Mus musculus Nectin4 (Nectin-4)

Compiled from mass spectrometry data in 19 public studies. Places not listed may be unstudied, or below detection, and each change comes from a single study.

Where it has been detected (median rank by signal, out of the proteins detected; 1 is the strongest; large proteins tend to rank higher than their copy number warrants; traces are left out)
* trachea — #41 of 1300 (1 study)
* femur — #240 of 6200 (1 study)
* pelvis — #260 of 6100 (1 study)
* forearm bone — #290 of 6400 (1 study)
* calvaria — #750 of 4600 (1 study)
* paw skin — #2200 of 6900 (2 studies, 2100 to 2200)
* hypothalamus — #2700 of 6700 (2 studies, 590 to 4900)
* cortex — #3200 of 6700 (1 study)
* microglia — #3200 of 6600 (2 studies, 2000 to 4500)
* preosteoclasts — #3600 of 5600 (1 study)
* stomach — #4600 of 7700 (3 studies, 420 to 4800)
* blood myeloid cells — #4200 of 6000 (1 study)
* pluripotent stem cells — #4800 of 7000 (1 study)

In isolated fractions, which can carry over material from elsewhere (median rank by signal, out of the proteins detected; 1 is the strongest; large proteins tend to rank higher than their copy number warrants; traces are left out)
* bone marrow, membranes — #1600 of 8900 (1 study)

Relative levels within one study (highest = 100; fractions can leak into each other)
* paw skin 100

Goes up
* LPS (10 ng/ml, 24 h) vs untreated — bone marrow-derived macrophages differentiated in vitro with M-CSF from C57BL/6J mice — 2.3x (n=4)
* wild-type C. rodentium-attached cells (6 dpi) vs uninfected — EpCAM+ colonic epithelial cells sorted from distal colon of C57BL/6 mice — 1.6x (n=3)
* CRM12 C. rodentium-attached cells (6 dpi) vs uninfected — EpCAM+ colonic epithelial cells sorted from distal colon of C57BL/6 mice — 1.9x (n=3)

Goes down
* Compound 27 Elovl1 inhibitor (7 days) vs vehicle — membrane fraction of bone marrow cells from INR leukemic mice co-cultured with bone marrow endothelial cells — 1.6x (n=3)
* LPS plus dexamethasone vs LPS alone (24 h) — bone marrow-derived macrophages differentiated in vitro with M-CSF from C57BL/6J mice — 1.7x (n=4)
* imiquimod with vehicle gel vs vehicle gel only — back skin of adult mice — 1.5x (n=6)